## DG 42:7

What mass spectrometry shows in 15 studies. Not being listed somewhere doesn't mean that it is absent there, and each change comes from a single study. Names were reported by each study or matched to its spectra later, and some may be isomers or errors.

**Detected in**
- liver (Mus musculus); 2 studies
- skeletal muscle (Mus musculus); 2 studies
- Huh-7 Lok cells (Homo sapiens); 1 study
- prostate (Homo sapiens); 1 study
- Hep3B cells (Homo sapiens); 1 study
- epididymal adipose tissue (Mus musculus); 1 study
- kidney (Mus musculus); 1 study
- blood serum (Mus musculus); 1 study
- heart (Mus musculus); 1 study
- inguinal adipose tissue (Mus musculus); 1 study
- perigonadal adipose tissue (Mus musculus); 1 study
- supraspinatus muscle (Rattus norvegicus); 1 study
- distal colon (Rattus norvegicus); 1 study
- blood serum (Rattus norvegicus); 1 study

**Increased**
- oleic acid (24 h) vs basal medium, in PNPLA3(I148M) cells — human Hep3B cells expressing PNPLA3(I148M) — 2.9× (n=12)